**Os07g0687100 – Os07g0687100 protein in Oryza sativa [Q0D3G9]**

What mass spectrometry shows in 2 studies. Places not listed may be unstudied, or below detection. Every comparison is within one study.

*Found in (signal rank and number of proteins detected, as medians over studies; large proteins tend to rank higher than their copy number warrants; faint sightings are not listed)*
shoot (Oryza sativa with Rhizoctonia solani) | rank 2400 of 4300 (1 study)
shoot | rank 2400 of 4300 (1 study)
leaf | rank 4300 of 6200 (1 study)